# Dmel\CG9175 FI09914p in Drosophila melanogaster

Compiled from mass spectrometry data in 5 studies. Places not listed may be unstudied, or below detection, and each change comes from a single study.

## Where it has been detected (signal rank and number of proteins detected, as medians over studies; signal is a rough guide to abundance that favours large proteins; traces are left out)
prepupa [rank 1800 of 6900 (1 study)]
male accessory gland [rank 870 of 1500 (1 study)]
testis [rank 3100 of 5700 (1 study)]
larva [rank 2900 of 5100 (2 studies, 2400 to 3400)]

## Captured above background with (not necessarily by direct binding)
detour:GFP pull-down vs GFP alone, in anti-GFP pull-downs from Drosophila S2 cells vs anti-GFP pull-downs from Drosophila S2 cells expressing GFP: 5.7-fold (n=3)